## Orotic acid (entries 1 to 190 of 380)

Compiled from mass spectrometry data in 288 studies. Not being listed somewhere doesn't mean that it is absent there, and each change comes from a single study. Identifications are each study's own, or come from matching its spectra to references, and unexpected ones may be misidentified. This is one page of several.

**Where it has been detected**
- blood plasma (Homo sapiens); 18 studies
- blood serum (Mus musculus); 17 studies
- liver (Mus musculus); 16 studies
- blood plasma (Mus musculus); 13 studies
- infected red blood cells (Plasmodium falciparum with Homo sapiens); 13 studies
- feces (Homo sapiens); 12 studies
- kidney (Mus musculus); 8 studies
- heart (Mus musculus); 8 studies
- urine (Homo sapiens); 7 studies
- K562 cells (Homo sapiens); 7 studies
- lung (Mus musculus); 6 studies
- cecal contents (Mus musculus); 6 studies
- cultured cells (Saccharomyces cerevisiae); 6 studies
- cultured cells (Escherichia coli); 5 studies
- blood serum (Homo sapiens); 5 studies
- cerebrospinal fluid (Mus musculus); 5 studies
- urine (Mus musculus); 4 studies
- HEK293 cells (Homo sapiens); 3 studies
- feces (Mus musculus); 3 studies
- bone marrow-derived macrophages (Mus musculus); 3 studies
- CD8+ T cells (Mus musculus); 3 studies
- hippocampus (Mus musculus); 3 studies
- retina (Mus musculus); 3 studies
- cecum (Mus musculus); 3 studies
- uterine fluid (Bos taurus); 2 studies
- L1 larva (Caenorhabditis elegans); 2 studies
- head (Drosophila melanogaster); 2 studies
- PC-3 cells (Homo sapiens); 2 studies
- liver (Homo sapiens); 2 studies
- cerebrospinal fluid (Homo sapiens); 2 studies
- U2OS cells (Homo sapiens); 2 studies
- left ventricle (Homo sapiens); 2 studies
- red blood cells (Homo sapiens); 2 studies
- placenta (Mus musculus); 2 studies
- quadriceps muscle (Mus musculus); 2 studies
- spleen (Mus musculus); 2 studies
- frontal cortex (Mus musculus); 2 studies
- cortex (Mus musculus); 2 studies
- brain (Mus musculus); 2 studies
- hippocampus (Rattus norvegicus); 2 studies
- blood plasma (Rattus norvegicus); 2 studies
- right ventricle (Rattus norvegicus); 2 studies
- feces (microbial community with Homo sapiens); 2 studies
- eggs (Aedes albopictus); 1 study
- edible part (Allium cepa); 1 study
- cultured cells (Auxenochlorella protothecoides); 1 study
- merozoites (Babesia divergens); 1 study
- edible part (Beta vulgaris); 1 study
- blood plasma (Bos taurus); 1 study
- skeletal muscle (Bos taurus); 1 study
- duodenum (Canis lupus familiaris); 1 study
- ileum (Canis lupus familiaris); 1 study
- rectum (Canis lupus familiaris); 1 study
- MDCK cells (Canis lupus familiaris); 1 study
- edible part (Capsicum annuum); 1 study
- larva (Danio rerio); 1 study
- embryo (Danio rerio); 1 study
- liver (Danio rerio); 1 study
- edible part (Daucus carota); 1 study
- whole body (Drosophila melanogaster); 1 study
- fruit (Eriobotrya japonica); 1 study
- feces (Felis catus); 1 study
- edible part (Fragaria x ananassa); 1 study
- edible part (Glycine max); 1 study
- PLC cells (Homo sapiens); 1 study
- pancreas (Homo sapiens); 1 study
- keratinocytes (Homo sapiens); 1 study
- breast milk (Homo sapiens); 1 study
- blood serum (Homo sapiens with Plasmodium falciparum); 1 study
- jejunum lumen (Homo sapiens); 1 study
- 8988T cells (Homo sapiens); 1 study
- HK-2 cells (Homo sapiens); 1 study
- 786-O cells (Homo sapiens); 1 study
- 786-M1A cells (Homo sapiens); 1 study
- 786-M2A cells (Homo sapiens); 1 study
- HOG cells (Homo sapiens); 1 study
- midbrain organoids (Homo sapiens); 1 study
- saliva (Homo sapiens); 1 study
- intestinal lumen (Homo sapiens); 1 study
- stool (Homo sapiens); 1 study
- neutrophils (Homo sapiens); 1 study
- thyroid (Homo sapiens); 1 study
- fallopian tube epithelial cells (Homo sapiens); 1 study
- ovarian cancer cells (Homo sapiens); 1 study
- UOK262 cells (Homo sapiens); 1 study
- prostate tumor xenograft (Homo sapiens with Mus musculus); 1 study
- multiple myeloma cells (Homo sapiens); 1 study
- colorectal cancer cells (Homo sapiens); 1 study
- cortical organoids (Homo sapiens); 1 study
- feces (Homo sapiens with Campylobacter); 1 study
- primary tumor (Homo sapiens); 1 study
- metastatic tumor (Homo sapiens); 1 study
- glioblastoma cells (Homo sapiens); 1 study
- skin-derived cells (Homo sapiens); 1 study
- BT-474 cells (Homo sapiens); 1 study
- pulmonary artery smooth muscle cells (Homo sapiens); 1 study
- lymphoblastoid cells (Homo sapiens); 1 study
- iPSC-derived cardiomyocytes (Homo sapiens); 1 study
- lung tumor (Homo sapiens); 1 study
- A549 cells (Homo sapiens); 1 study
- MIA PaCa-2 cells (Homo sapiens); 1 study
- SEM cells (Homo sapiens); 1 study
- red blood cells (Homo sapiens with Babesia divergens); 1 study
- IMR-90 cells (Homo sapiens); 1 study
- HEK293T cells (Homo sapiens); 1 study
- clear cell renal cell carcinoma (Homo sapiens); 1 study
- kidney (Homo sapiens); 1 study
- right atrium (Homo sapiens); 1 study
- right ventricle (Homo sapiens); 1 study
- cerebral cortex (Homo sapiens); 1 study
- lymphoblastoid cell lines (Homo sapiens); 1 study
- 143B cells (Homo sapiens); 1 study
- 143B cells (Homo sapiens with Saccharomyces cerevisiae); 1 study
- MDA-MB-231 cells (Homo sapiens); 1 study
- glioma stem cells (Homo sapiens); 1 study
- edible part (Lactuca sativa); 1 study
- edible part (Malus domestica); 1 study
- juvenile (Metacarcinus magister); 1 study
- blood plasma (Mirounga angustirostris); 1 study
- induced pluripotent stem cells (Mus musculus); 1 study
- embryonic stem cells (Mus musculus); 1 study
- feces (Mus musculus with Bacteroides acidifaciens); 1 study
- feces (Mus musculus with Clostridia); 1 study
- feces (Mus musculus with Escherichia coli); 1 study
- NIH-3T3 cells (Mus musculus); 1 study
- glioblastoma neurospheres (Mus musculus); 1 study
- cecal contents (Mus musculus with Clostridioides difficile); 1 study
- blood serum (Mus musculus with Pseudomonas aeruginosa); 1 study
- tumor interstitial fluid (Mus musculus); 1 study
- blood (Mus musculus); 1 study
- kidney cortex (Mus musculus); 1 study
- cecal contents (Mus musculus with Clostridium sporogenes); 1 study
- feces (Mus musculus with Clostridium sporogenes); 1 study
- urine (Mus musculus with Clostridium sporogenes); 1 study
- cecal contents (Mus musculus with Bacteroides thetaiotaomicron with Clostridium sporogenes with Escherichia coli); 1 study
- cecal contents (Mus musculus with Bacteroides thetaiotaomicron with Clostridium sporogenes with Escherichia coli with Clostridioides difficile); 1 study
- blood serum (Mus musculus with Citrobacter portucalensis); 1 study
- urine (Mus musculus with Bacteroides thetaiotaomicron with Collinsella aerofaciens with Eubacterium rectale with Parabacteroides distasonis with Edwardsiella tarda); 1 study
- urine (Mus musculus with Bacteroides thetaiotaomicron); 1 study
- urine (Mus musculus with Anaerostipes sp.); 1 study
- urine (Mus musculus with Citrobacter portucalensis); 1 study
- blood plasma (Mus musculus with Plasmodium chabaudi); 1 study
- podocytes (Mus musculus); 1 study
- hypothalamus (Mus musculus); 1 study
- medulla (Mus musculus); 1 study
- midbrain (Mus musculus); 1 study
- olfactory bulb (Mus musculus); 1 study
- pons (Mus musculus); 1 study
- thalamus (Mus musculus); 1 study
- basal ganglia (Mus musculus); 1 study
- retinal pigment epithelium (Mus musculus); 1 study
- CD4+ T cells (Mus musculus); 1 study
- stress erythroid progenitors (Mus musculus); 1 study
- cecum (Mus musculus with Escherichia coli); 1 study
- hematopoietic stem and progenitor cells (Mus musculus); 1 study
- cecum (Mus musculus with microbial community); 1 study
- intestinal epithelial cells (Mus musculus); 1 study
- Fh1fl/fl cells (Mus musculus); 1 study
- Fh1-/- cells (Mus musculus); 1 study
- kidney epithelial cells (Mus musculus); 1 study
- cerebral cortex (Mus musculus); 1 study
- mesenchymal stem cells (Mus musculus); 1 study
- spleen B cells (Mus musculus); 1 study
- cecal contents (Mus musculus with Eggerthella lenta); 1 study
- large intestine contents (Mus musculus); 1 study
- large intestine contents (Mus musculus with Eggerthella lenta); 1 study
- small intestine contents (Mus musculus); 1 study
- small intestine contents (Mus musculus with Eggerthella lenta); 1 study
- choroid plexus (Mus musculus); 1 study
- dorsal root ganglion (Mus musculus); 1 study
- cultured kidney cells (Mus musculus); 1 study
- fetal liver (Mus musculus); 1 study
- colon contents (Mus musculus); 1 study
- HY19636 cells (Mus musculus); 1 study
- MEL cells (Mus musculus); 1 study
- erythroid progenitor cells (Mus musculus); 1 study
- embryonic liver (Mus musculus); 1 study
- colon mucosa (Mus musculus); 1 study
- extraocular muscle (Mus musculus); 1 study
- bladder (Mus musculus); 1 study
- bronchoalveolar lavage fluid (Mus musculus); 1 study
- colon (Mus musculus); 1 study
- extensor digitorum longus muscle (Mus musculus); 1 study
- soleus muscle (Mus musculus); 1 study
- gastrocnemius muscle (Mus musculus); 1 study
- HY15549 cells (Mus musculus); 1 study
- astrocytes (Mus musculus); 1 study
- small cell lung cancer cells (Mus musculus); 1 study
- T cells (Mus musculus); 1 study
- skeletal muscle (Mus musculus); 1 study